# Uncharacterized transcriptional regulatory protein YclJ (yclJ) in Bacillus subtilis [P94413]

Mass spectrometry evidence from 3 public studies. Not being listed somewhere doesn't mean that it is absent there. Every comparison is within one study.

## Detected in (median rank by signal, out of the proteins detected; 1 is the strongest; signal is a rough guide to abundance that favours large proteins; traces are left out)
• cultured cells — rank 1200 of 1900 (2 studies, 980 to 1500)
• pellicle biofilm — rank 1600 of 2500 (1 study)

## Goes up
• transition phase vs late exponential phase, wild type — Bacillus subtilis 168 cells grown in LB — 2× (n=4)
• ymcA deletion vs wild type, late exponential phase — Bacillus subtilis 168 cells grown in LB — 1.8× (n=4)
• ymcA deletion vs (p)ppGpp0 parent, late exponential phase — Bacillus subtilis 168 cells grown in LB — 2× (n=4)

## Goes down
• 3% ethanol (60 min) vs untreated — Bacillus subtilis PY79 wild-type cells — 1.5× (n=3)
• 3% ethanol (60 min) vs untreated, in rsbRA/rsbS stop-codon strain — Bacillus subtilis PY79 cells with stop codons in rsbRA and rsbS and deletion of other stressosome components — 1.6× (n=3)
• 30 min at 54 °C vs before heat shock, ymcA deletion — Bacillus subtilis cultures grown in LB medium at 37 °C — 2.7× (n=3)